# TG 16:0_26:0

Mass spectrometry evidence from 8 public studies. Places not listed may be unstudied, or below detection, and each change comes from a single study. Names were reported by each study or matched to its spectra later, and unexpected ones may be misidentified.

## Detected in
  blood plasma (Homo sapiens); 3 studies
  blood serum (Homo sapiens); 1 study
  MCF-7 cells (Homo sapiens); 1 study
  T-47D cells (Homo sapiens); 1 study
  A549 cells (Homo sapiens); 1 study
  liver (Mus musculus); 1 study

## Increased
  TLR4 ligand (48 h) vs no ligand, both preloaded with acetylated LDL, in bone marrow-derived macrophages from male C57BL/6J mice: quantified only in TLR4 + AcLDL (n=4)
  TLR7 ligand (48 h) vs no ligand, both preloaded with acetylated LDL, in bone marrow-derived macrophages from male C57BL/6J mice: quantified only in TLR7 + AcLDL (n=4)
  giredestrant (1 nM, 7 days) vs DMSO, in human MCF-7 breast cancer cells: 1.7× (n=4)
  giredestrant plus palbociclib (7 days) vs DMSO, in human MCF-7 breast cancer cells: 2.1× (n=4)